## COPA (Coatomer subunit alpha) in Felis catus

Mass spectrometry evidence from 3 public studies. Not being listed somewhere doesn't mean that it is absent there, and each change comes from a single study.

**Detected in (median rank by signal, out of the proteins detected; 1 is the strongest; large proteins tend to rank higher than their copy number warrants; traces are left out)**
renal cortex [#240 of 2600 (1 study)]
renal medulla [#270 of 2400 (1 study)]
oocytes [#680 of 3200 (1 study)]
connective tissue [#1100 of 1800 (1 study)]